yxjI Uncharacterized protein YxjI in Bacillus subtilis [P94352]

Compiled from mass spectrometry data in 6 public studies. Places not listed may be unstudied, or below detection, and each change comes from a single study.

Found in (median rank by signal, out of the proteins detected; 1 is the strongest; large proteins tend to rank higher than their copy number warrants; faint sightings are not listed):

- cultured cells — rank 860 of 1700 (3 studies, 630 to 890)
- spores and germinating cells — rank 980 of 1500 (1 study)
- pellicle biofilm — rank 1500 of 2500 (1 study)

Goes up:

- Bacillus subtilis strain 168 (KM0) cells grown in mineral salt medium; 75 g/L surfactin (10 min) vs untreated: 1.9-fold (n=3)
- Bacillus subtilis PY79 wild-type cells; 3% ethanol (60 min) vs untreated: 6.7-fold (n=3)
- Bacillus subtilis PY79 cells with clean deletion of rsbRA-rsbS and all other stressosome components; 3% ethanol (60 min) vs untreated, in stressosome deletion strain: 7.9-fold (n=3)
- Bacillus subtilis PY79 cells with stop codons in rsbRA and rsbS and deletion of other stressosome components; 3% ethanol (60 min) vs untreated, in rsbRA/rsbS stop-codon strain: 5.4-fold (n=3)
- pellicle biofilm of Bacillus subtilis NCIB 3610; 32 h vs 8 h of biofilm growth: 1.6-fold (n=3)

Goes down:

- Bacillus subtilis cultures grown in LB medium at 37 °C; 60 min at 54 °C vs before heat shock, wild type: 2.2-fold (n=3)